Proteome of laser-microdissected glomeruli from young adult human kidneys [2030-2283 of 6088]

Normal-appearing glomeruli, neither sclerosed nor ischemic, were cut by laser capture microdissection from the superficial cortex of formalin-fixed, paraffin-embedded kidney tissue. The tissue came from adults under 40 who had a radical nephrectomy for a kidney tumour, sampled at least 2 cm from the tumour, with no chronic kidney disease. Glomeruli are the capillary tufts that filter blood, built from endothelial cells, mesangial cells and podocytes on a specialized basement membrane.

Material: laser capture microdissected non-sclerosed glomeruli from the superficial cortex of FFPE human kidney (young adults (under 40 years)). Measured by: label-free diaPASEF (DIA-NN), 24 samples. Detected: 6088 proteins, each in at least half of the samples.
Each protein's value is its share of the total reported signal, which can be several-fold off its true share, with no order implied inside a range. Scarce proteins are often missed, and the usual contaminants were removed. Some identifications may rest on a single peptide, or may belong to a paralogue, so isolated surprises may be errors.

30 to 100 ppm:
* ABCF1 – ATP-binding cassette sub-family F member 1 [Q8NE71]
* ABHD10 – Palmitoyl-protein thioesterase ABHD10, mitochondrial [Q9NUJ1]
* ACAD11 – Acyl-CoA dehydrogenase family member 11 [Q709F0]
* ACAD8 – Isobutyryl-CoA dehydrogenase, mitochondrial [Q9UKU7]
* ACAD9 – Complex I assembly factor ACAD9, mitochondrial [Q9H845]
* ACADS – Short-chain specific acyl-CoA dehydrogenase, mitochondrial [P16219]
* ACOT7 – Cytosolic acyl coenzyme A thioester hydrolase [O00154]
* ACSS2 – Acetyl-coenzyme A synthetase, cytoplasmic [Q9NR19]
* ACYP2 – Acylphosphatase-2 [P14621]
* AGTRAP – Type-1 angiotensin II receptor-associated protein [Q6RW13]
* AHSA1 – Activator of 90 kDa heat shock protein ATPase homolog 1 [O95433]
* AIDA – Axin interactor, dorsalization-associated protein [Q96BJ3]
* AIMP2 – Aminoacyl tRNA synthase complex-interacting multifunctional protein 2 [Q13155]
* AMACR – Alpha-methylacyl-CoA racemase [Q9UHK6]
* AMDHD2 – N-acetylglucosamine-6-phosphate deacetylase [Q9Y303]
* APOC2 – Apolipoprotein C-II [P02655]
* APOM – Apolipoprotein M [O95445]
* AQP1 – Aquaporin-1 [P29972]
* ARHGAP17 – Rho GTPase-activating protein 17 [Q68EM7]
* ARHGAP28 – Rho GTPase-activating protein 28 [Q9P2N2]
* ARHGEF1 – Rho guanine nucleotide exchange factor 1 [Q92888]
* ARHGEF7 – Rho guanine nucleotide exchange factor 7 [Q14155]
* ASPN – Asporin [Q9BXN1]
* ATP1A2 – Sodium/potassium-transporting ATPase subunit alpha-2 [P50993]
* BAG3 – BAG family molecular chaperone regulator 3 [O95817]
* BPI – Bactericidal permeability-increasing protein [P17213]
* C4B – Complement C4-B [P0C0L5]
* C8A – Complement component C8 alpha chain [P07357]
* CACNA2D1 – Voltage-dependent calcium channel subunit alpha-2/delta-1 [P54289]
* CACYBP – Calcyclin-binding protein [Q9HB71]
* CAMP – Cathelicidin antimicrobial peptide [P49913]
* CBR4 – 3-oxoacyl-[acyl-carrier-protein] reductase [Q8N4T8]
* CCDC124 – Coiled-coil domain-containing protein 124 [Q96CT7]
* CDC42BPB – Serine/threonine-protein kinase MRCK beta [Q9Y5S2]
* CEPT1 – Choline/ethanolaminephosphotransferase 1 [Q9Y6K0]
* CFD – Complement factor D [P00746]
* CFHR2 – Complement factor H-related protein 2 [P36980]
* CHD4 – Chromodomain-helicase-DNA-binding protein 4 [Q14839]
* CHMP1A – Charged multivesicular body protein 1a [Q9HD42]
* CISD2 – CDGSH iron-sulfur domain-containing protein 2 [Q8N5K1]
* CLIC2 – Chloride intracellular channel protein 2 [O15247]
* CMAS – N-acylneuraminate cytidylyltransferase [Q8NFW8]
* CNBP – CCHC-type zinc finger nucleic acid binding protein [P62633]
* COL14A1 – Collagen alpha-1(XIV) chain [Q05707]
* COMMD2 – COMM domain-containing protein 2 [Q86X83]
* COPS3 – COP9 signalosome complex subunit 3 [Q9UNS2]
* COPS5 – COP9 signalosome complex subunit 5 [Q92905]
* COPS7A – COP9 signalosome complex subunit 7a [Q9UBW8]
* CORO7 – Coronin-7 [P57737]
* CPSF7 – Cleavage and polyadenylation specificity factor subunit 7 [Q8N684]
* CROCC – Rootletin [Q5TZA2]
* CRYAA – Alpha-crystallin A chain [P02489]
* CSK – Tyrosine-protein kinase CSK [P41240]
* CUBN – Cubilin [O60494]
* CUL5 – Cullin-5 [Q93034]
* CYB5R2 – NADH-cytochrome b5 reductase 2 [Q6BCY4]
* CYSTM1 – Cysteine-rich and transmembrane domain-containing protein 1 [Q9H1C7]
* DAAM2 – Disheveled-associated activator of morphogenesis 2 [Q86T65]
* DACH1 – Dachshund homolog 1 [Q9UI36]
* DCTN4 – Dynactin subunit 4 [Q9UJW0]
* DDX46 – Probable ATP-dependent RNA helicase DDX46 [Q7L014]
* DNAJA1 – DnaJ homolog subfamily A member 1 [P31689]
* DNAJC3 – DnaJ homolog subfamily C member 3 [Q13217]
* DNAJC8 – DnaJ homolog subfamily C member 8 [O75937]
* DOCK1 – Dedicator of cytokinesis protein 1 [Q14185]
* DOCK6 – Dedicator of cytokinesis protein 6 [Q96HP0]
* DPP6 – A-type potassium channel modulatory protein DPP6 [P42658]
* DPP7 – Dipeptidyl peptidase 2 [Q9UHL4]
* DRG2 – Developmentally-regulated GTP-binding protein 2 [P55039]
* ECHDC3 – Enoyl-CoA hydratase domain-containing protein 3, mitochondrial [Q96DC8]
* EFHD2 – EF-hand domain-containing protein D2 [Q96C19]
* EFTUD2 – 116 kDa U5 small nuclear ribonucleoprotein component [Q15029]
* EIF1 – Eukaryotic translation initiation factor 1 [P41567]
* EPB41L3 – Band 4.1-like protein 3 [Q9Y2J2]
* ERO1A – ERO1-like protein alpha [Q96HE7]
* ESAM – Endothelial cell-selective adhesion molecule [Q96AP7]
* EXOC3 – Exocyst complex component 3 [O60645]
* EXOC7 – Exocyst complex component 7 [Q9UPT5]
* F13A1 – Coagulation factor XIII A chain [P00488]
* FASN – Fatty acid synthase [P49327]
* FGL1 – Fibrinogen-like protein 1 [Q08830]
* FKBP4 – Peptidyl-prolyl cis-trans isomerase FKBP4 [Q02790]
* FRMPD1 – FERM and PDZ domain-containing protein 1 [Q5SYB0]
* FUCA1 – Tissue alpha-L-fucosidase [P04066]
* GAA – Lysosomal alpha-glucosidase [P10253]
* GABARAPL2 – Gamma-aminobutyric acid receptor-associated protein-like 2 [P60520]
* GALT – Galactose-1-phosphate uridylyltransferase [P07902]
* GGCT – Gamma-glutamylcyclotransferase [O75223]
* GHDC – GH3 domain-containing protein [Q8N2G8]
* GMPPA – Mannose-1-phosphate guanylyltransferase regulatory subunit alpha [Q96IJ6]
* GNAO1 – Guanine nucleotide-binding protein G(o) subunit alpha [P09471]
* GOLGB1 – Golgin subfamily B member 1 [Q14789]
* GTF2I – General transcription factor II-I [P78347]
* H1-3 – Histone H1.3 [P16402]
* HCLS1 – Hematopoietic lineage cell-specific protein [P14317]
* HEBP2 – Heme-binding protein 2 [Q9Y5Z4]
* HLA-H – Putative HLA class I histocompatibility antigen, alpha chain H [P01893]
* HMGN4 – High mobility group nucleosome-binding domain-containing protein 4 [O00479]
* HNRNPAB – Heterogeneous nuclear ribonucleoprotein A/B [Q99729]
* HSD11B2 – 11-beta-hydroxysteroid dehydrogenase type 2 [P80365]
* HVCN1 – Voltage-gated hydrogen channel 1 [Q96D96]
* IAH1 – Isoamyl acetate-hydrolyzing esterase 1 homolog [Q2TAA2]
* IDH3B – Isocitrate dehydrogenase [NAD] subunit beta, mitochondrial [O43837]
* IFIT5 – Interferon-induced protein with tetratricopeptide repeats 5 [Q13325]
* IGFBP2 – Insulin-like growth factor-binding protein 2 [P18065]
* IGHD – Immunoglobulin heavy constant delta [P01880]
* IGHV2-70D – Immunoglobulin heavy variable 2-70D [A0A0C4DH43]
* IGHV3-35 – Probable non-functional immunoglobulin heavy variable 3-35 [A0A0C4DH35]
* IGKV1D-33 – Immunoglobulin kappa variable 1D-33 [P01593]
* IGLV7-46 – Immunoglobulin lambda variable 7-46 [A0A075B6I9]
* ILDR2 – Immunoglobulin-like domain-containing receptor 2 [Q71H61]
* ILKAP – Integrin-linked kinase-associated serine/threonine phosphatase 2C [Q9H0C8]
* ISG15 – Ubiquitin-like protein ISG15 [P05161]
* JAM3 – Junctional adhesion molecule C [Q9BX67]
* JPT2 – Jupiter microtubule associated homolog 2 [Q9H910]
* KANK1 – KN motif and ankyrin repeat domain-containing protein 1 [Q14678]
* KGD4 – Alpha-ketoglutarate dehydrogenase component 4 [P82909]
* LACTB2 – Endoribonuclease LACTB2 [Q53H82]
* LETM1 – Mitochondrial proton/calcium exchanger protein [O95202]
* LNPEP – Leucyl-cystinyl aminopeptidase [Q9UIQ6]
* LRBA – Lipopolysaccharide-responsive and beige-like anchor protein [P50851]
* LRRFIP2 – Leucine-rich repeat flightless-interacting protein 2 [Q9Y608]
* LTBP1 – Latent-transforming growth factor beta-binding protein 1 [Q14766]
* LUC7L2 – Putative RNA-binding protein Luc7-like 2 [Q9Y383]
* MARS1 – Methionine--tRNA ligase, cytoplasmic [P56192]
* MAVS – Mitochondrial antiviral-signaling protein [Q7Z434]
* ME2 – NAD-dependent malic enzyme, mitochondrial [P23368]
* MESD – LRP chaperone MESD [Q14696]
* MGAM – Maltase-glucoamylase [O43451]
* MRPL12 – Large ribosomal subunit protein bL12m [P52815]
* MSI2 – RNA-binding protein Musashi homolog 2 [Q96DH6]
* MTSS1 – Protein MTSS 1 [O43312]
* MYL4 – Myosin light chain 4 [P12829]
* NAE1 – NEDD8-activating enzyme E1 regulatory subunit [Q13564]
* NANS – N-acetylneuraminate-9-phosphate synthase [Q9NR45]
* NAP1L1 – Nucleosome assembly protein 1-like 1 [P55209]
* NASP – Nuclear autoantigenic sperm protein [P49321]
* NCOA5 – Nuclear receptor coactivator 5 [Q9HCD5]
* NDNF – Protein NDNF [Q8TB73]
* NDUFA5 – NADH dehydrogenase [ubiquinone] 1 alpha subcomplex subunit 5 [Q16718]
* NDUFB1 – NADH dehydrogenase [ubiquinone] 1 beta subcomplex subunit 1 [O75438]
* NDUFB8 – NADH dehydrogenase [ubiquinone] 1 beta subcomplex subunit 8, mitochondrial [O95169]
* NDUFS8 – NADH dehydrogenase [ubiquinone] iron-sulfur protein 8, mitochondrial [O00217]
* NENF – Neudesin [Q9UMX5]
* NEO1 – Neogenin [Q92859]
* NIPSNAP3A – Protein NipSnap homolog 3A [Q9UFN0]
* NOMO1 – BOS complex subunit NOMO1 [Q15155]
* NOP56 – Nucleolar protein 56 [O00567]
* NPR1 – Atrial natriuretic peptide receptor 1 [P16066]
* NPTN – Neuroplastin [Q9Y639]
* NUDC – Nuclear migration protein nudC [Q9Y266]
* NUDCD2 – NudC domain-containing protein 2 [Q8WVJ2]
* NXN – Nucleoredoxin [Q6DKJ4]
* OGN – Mimecan [P20774]
* OPA1 – Dynamin-like GTPase OPA1, mitochondrial [O60313]
* OXCT1 – Succinyl-CoA:3-ketoacid coenzyme A transferase 1, mitochondrial [P55809]
* PABPC4 – Polyadenylate-binding protein 4 [Q13310]
* PAICS – Bifunctional phosphoribosylaminoimidazole carboxylase/phosphoribosylaminoimidazole succinocarboxamide synthetase [P22234]
* PAIP1 – Polyadenylate-binding protein-interacting protein 1 [Q9H074]
* PATJ – InaD-like protein [Q8NI35]
* PBDC1 – Protein PBDC1 [Q9BVG4]
* PFDN5 – Prefoldin subunit 5 [Q99471]
* PGLYRP1 – Peptidoglycan recognition protein 1 [O75594]
* PGM3 – Phosphoacetylglucosamine mutase [O95394]
* PHF5A – PHD finger-like domain-containing protein 5A [Q7RTV0]
* PIPOX – Peroxisomal sarcosine oxidase [Q9P0Z9]
* PLCD1 – 1-phosphatidylinositol 4,5-bisphosphate phosphodiesterase delta-1 [P51178]
* PLEKHO2 – Pleckstrin homology domain-containing family O member 2 [Q8TD55]
* PON2 – Serum paraoxonase/arylesterase 2 [Q15165]
* POR – NADPH--cytochrome P450 reductase [P16435]
* PPP1CC – Serine/threonine-protein phosphatase PP1-gamma catalytic subunit [P36873]
* PPP1R21 – Protein phosphatase 1 regulatory subunit 21 [Q6ZMI0]
* PRKRA – Interferon-inducible double-stranded RNA-dependent protein kinase activator A [O75569]
* PRPF8 – Pre-mRNA-processing-splicing factor 8 [Q6P2Q9]
* PSPC1 – Paraspeckle component 1 [Q8WXF1]
* PSPH – Phosphoserine phosphatase [P78330]
* PTGDS – Prostaglandin-H2 D-isomerase [P41222]
* PTK7 – Inactive tyrosine-protein kinase 7 [Q13308]
* PTP4A2 – Protein tyrosine phosphatase type IVA 2 [Q12974]
* PTPN23 – Tyrosine-protein phosphatase non-receptor type 23 [Q9H3S7]
* PTPRA – Receptor-type tyrosine-protein phosphatase alpha [P18433]
* PURB – Transcriptional regulator protein Pur-beta [Q96QR8]
* PXDN – Peroxidasin homolog [Q92626]
* RAB35 – Ras-related protein Rab-35 [Q15286]
* RABIF – Guanine nucleotide exchange factor MSS4 [P47224]
* RAP1A – Ras-related protein Rap-1A [P62834]
* RAP1GDS1 – Rap1 GTPase-GDP dissociation stimulator 1 [P52306]
* RAPGEF3 – Rap guanine nucleotide exchange factor 3 [O95398]
* RBBP9 – Serine hydrolase RBBP9 [O75884]
* RBM12 – RNA-binding protein 12 [Q9NTZ6]
* RBM3 – RNA-binding protein 3 [P98179]
* RCN1 – Reticulocalbin-1 [Q15293]
* RDH13 – Retinol dehydrogenase 13 [Q8NBN7]
* RER1 – Protein RER1 [O15258]
* RERG – Ras-related and estrogen-regulated growth inhibitor [Q96A58]
* RFTN1 – Raftlin [Q14699]
* RHEB – GTP-binding protein Rheb [Q15382]
* RHOT1 – Mitochondrial Rho GTPase 1 [Q8IXI2]
* RHOT2 – Mitochondrial Rho GTPase 2 [Q8IXI1]
* RIC8A – Chaperone Ric-8A [Q9NPQ8]
* RNASE2 – Non-secretory ribonuclease [P10153]
* ROCK1 – Rho-associated protein kinase 1 [Q13464]
* RPRD1B – Regulation of nuclear pre-mRNA domain-containing protein 1B [Q9NQG5]
* RUFY1 – RUN and FYVE domain-containing protein 1 [Q96T51]
* S100A14 – Protein S100-A14 [Q9HCY8]
* SBSPON – Somatomedin-B and thrombospondin type-1 domain-containing protein [Q8IVN8]
* SCFD1 – Sec1 family domain-containing protein 1 [Q8WVM8]
* SELENOH – Selenoprotein H [Q8IZQ5]
* SF1 – Splicing factor 1 [Q15637]
* SLC27A3 – Long-chain fatty acid transport protein 3 [Q5K4L6]
* SLC44A1 – Choline transporter-like protein 1 [Q8WWI5]
* SLFN5 – Schlafen family member 5 [Q08AF3]
* SMIM20 – Small integral membrane protein 20 [Q8N5G0]
* SNAP23 – Synaptosomal-associated protein 23 [O00161]
* SNRPA – U1 small nuclear ribonucleoprotein A [P09012]
* SNRPF – Small nuclear ribonucleoprotein F [P62306]
* SNRPGP15 – Putative small nuclear ribonucleoprotein G-like protein 15 [A8MWD9]
* SNU13 – NHP2-like protein 1 [P55769]
* SNX17 – Sorting nexin-17 [Q15036]
* SPAG9 – C-Jun-amino-terminal kinase-interacting protein 4 [O60271]
* SRP9 – Signal recognition particle 9 kDa protein [P49458]
* STAMBP – STAM-binding protein [O95630]
* STXBP3 – Syntaxin-binding protein 3 [O00186]
* SUGP2 – SURP and G-patch domain-containing protein 2 [Q8IX01]
* TANC1 – Protein TANC1 [Q9C0D5]
* TANGO2 – Transport and Golgi organization protein 2 homolog [Q6ICL3]
* TCEAL5 – Transcription elongation factor A protein-like 5 [Q5H9L2]
* TCERG1 – Transcription elongation regulator 1 [O14776]
* TECR – Very-long-chain enoyl-CoA reductase [Q9NZ01]
* THUMPD1 – THUMP domain-containing protein 1 [Q9NXG2]
* TIMP3 – Metalloproteinase inhibitor 3 [P35625]
* TM9SF4 – Transmembrane 9 superfamily member 4 [Q92544]
* TMEM33 – Transmembrane protein 33 [P57088]
* TOP1 – DNA topoisomerase 1 [P11387]
* TP53I11 – Tumor protein p53-inducible protein 11 [O14683]
* TPR – Nucleoprotein TPR [P12270]
* TRAPPC4 – Trafficking protein particle complex subunit 4 [Q9Y296]
* TRAPPC5 – Trafficking protein particle complex subunit 5 [Q8IUR0]
* TTC1 – Tetratricopeptide repeat protein 1 [Q99614]
* UACA – Uveal autoantigen with coiled-coil domains and ankyrin repeats [Q9BZF9]
* UBA6 – Ubiquitin-like modifier-activating enzyme 6 [A0AVT1]
* UBQLN2 – Ubiquilin-2 [Q9UHD9]
* UCHL3 – Ubiquitin carboxyl-terminal hydrolase isozyme L3 [P15374]
* UFD1 – Ubiquitin recognition factor in ER-associated degradation protein 1 [Q92890]
* USP47 – Ubiquitin carboxyl-terminal hydrolase 47 [Q96K76]
* VAV2 – Guanine nucleotide exchange factor VAV2 [P52735]
* VPS11 – Vacuolar protein sorting-associated protein 11 homolog [Q9H270]
* VPS13C – Intermembrane lipid transfer protein VPS13C [Q709C8]
* VPS18 – Vacuolar protein sorting-associated protein 18 homolog [Q9P253]
* VPS33A – Vacuolar protein sorting-associated protein 33A [Q96AX1]
* VPS35L – VPS35 endosomal protein-sorting factor-like [Q7Z3J2]
* WIPF1 – WAS/WASL-interacting protein family member 1 [O43516]
* WNK1 – Serine/threonine-protein kinase WNK1 [Q9H4A3]
* XPNPEP2 – Xaa-Pro aminopeptidase 2 [O43895]